# Homo sapiens SLC2A8 Solute carrier family 2, facilitated glucose transporter member 8 [Q9NY64]

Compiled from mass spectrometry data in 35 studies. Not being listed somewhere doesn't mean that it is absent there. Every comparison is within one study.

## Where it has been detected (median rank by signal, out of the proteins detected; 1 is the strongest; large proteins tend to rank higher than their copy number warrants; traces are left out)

• adrenal gland  no. 2500 of 6300 (1 study)
• iPSC-derived macrophages  no. 3200 of 9100 (1 study)
• hepatocyte-like cells  no. 2100 of 3300 (1 study)
• 2-cell embryo  no. 3100 of 6100 (1 study)
• germinal vesicle oocytes  no. 3300 of 6000 (1 study)
• hepatocytes  no. 3200 of 5100 (1 study)
• Huh7 cells  no. 4600 of 9800 (3 studies, 4200 to 4900)
• telencephalic organoids  no. 4100 of 5900 (1 study)
• lentoid bodies  no. 5100 of 8700 (1 study)
• HepG2 cells  no. 5000 of 8200 (4 studies, 4700 to 6200)
• HEK293T cells  no. 5500 of 8900 (2 studies, 4100 to 6800)
• iPSC-derived cardiomyocytes  no. 6800 of 11000 (1 study)

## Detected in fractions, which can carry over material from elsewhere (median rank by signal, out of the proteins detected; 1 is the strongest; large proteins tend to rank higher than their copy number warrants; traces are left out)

• A549 cells, late endosomes (Homo sapiens with Influenza A virus)  no. 530 of 7200 (1 study)

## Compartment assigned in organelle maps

• Golgi apparatus, including endosome and lysosome (UniProt gives cell membrane and cytoplasmic vesicle membrane)  HCC827 cells, MCF7 cells, NCI-H322 cells, U251 cells

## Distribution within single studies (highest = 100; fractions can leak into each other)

• thyroid cancer cells 100, biliary tract cancer cell lines 87, large intestine cancer cell lines 80, soft tissue cancer cell lines 78, down to haematopoietic and lymphoid cancer cell lines 30
• HCC1419 cells 100, CAL-51 cells 45, MCF7 cells 35, BT-20 cells 34, down to HCC38 cells 24
• TANOUE cells 100, MHH-CALL-2 cells 62, NALM-16 cells 56, Jurkat cells 53, down to KOPN-8 cells 9
• HuH-6 cells 100, HepG2 cells 16, Huh7 cells 16, Hep3B cells 9, down to HLE cells 1
• Huh-6 cells 100, HepG2 cells 16, Huh7 cells 16, Hep3B cells 9, down to HLE cells 1

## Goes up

• human HMC3 microglial cells | narciclasine (24 h) vs DMSO | 1.7× (n=3)
• human HMC3 microglial cells | Torin2 (24 h) vs DMSO | 2.1× (n=3)
• NP-40-soluble fraction of human IMR90 lung fibroblasts | replicative senescent vs proliferative, both ATP-supplemented | quantified only in Senescent ATP (n=4)
• human Ff-I01 iPSCs differentiated into hepatocyte-like cells in 2D culture | day 7 of differentiation vs day 0 iPSCs | 3.1× (n=3)
• human Ff-I01 iPSCs differentiated into hepatocyte-like cells in 2D culture | day 9 of differentiation vs day 0 iPSCs | 3.5× (n=3)
• human Ff-I01 iPSCs differentiated into hepatocyte-like cells in 2D culture | day 11 of differentiation vs day 0 iPSCs | 3.9× (n=3)
• human Ff-I01 iPSCs differentiated into hepatocyte-like cells in 2D culture | day 13 of differentiation vs day 0 iPSCs | 4.5× (n=3); this study has 2 more such comparisons
• lysosomes isolated by Lyso-IP from human K562 CRISPRi cells (total lysosomal extract) | MYLIP knockdown vs non-targeting control | 1.6× (n=3)
• membrane proteins from human lung adenocarcinoma cell lines | CL1-5 cell line vs CL1-0 cell line | 2× (n=3)
• human MCF7 breast cancer cells | long-term estrogen deprivation vs parental regular medium | 1.8× (n=3)
• human SH-SY5Y neuroblastoma cells | differentiation for 10 days vs undifferentiated, wild type | quantified only in WT differentiated 10 (n=3)

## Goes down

• primary normal human bronchial epithelial cells (NHBE) grown in culture | SARS-CoV-2 infection vs mock, both vehicle-treated | 1.8× (n=6)
• immature hepatocytes (day 16 of differentiation) derived from human embryonic stem cells | HNF4A DNA-binding domain deletion vs wild type, at day 16 | 1.6× (n=4)
• human induced pluripotent stem cells differentiated into keratinocytes in culture | passage 0 vs day 17 of differentiation | 2.1× (n=5)
• lysosomes isolated by Lyso-IP from human K562 CRISPRi cells (total lysosomal extract) | ATP6V1E1 knockdown vs non-targeting control | 2.4× (n=3)
• surface proteins of human monocyte-derived macrophages differentiated in culture from CD14+ blood monocytes | interferon gamma (M1 polarisation) vs M-CSF-only control | 1.7× (n=2)
• human NCI-H1944 lung adenocarcinoma cells | IFN-γ (24 h) vs no IFN-γ, both with PTP4A1 siRNA | 1.4× (n=3)

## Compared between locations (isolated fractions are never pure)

• Homo sapiens A549 cells | late vs early endosomes, infected without amphotericin B | 8.1× higher (n=3)
• Homo sapiens | liver sinusoidal endothelial cells vs hepatocytes | 8.5× lower (n=3)